MGDG 16:0_16:0

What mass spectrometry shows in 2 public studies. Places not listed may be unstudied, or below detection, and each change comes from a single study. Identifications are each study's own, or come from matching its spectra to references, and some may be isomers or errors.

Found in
  brain (Mus musculus); 2 studies
  feces (Mus musculus); 1 study
  testis (Mus musculus); 1 study
  liver (Mus musculus); 1 study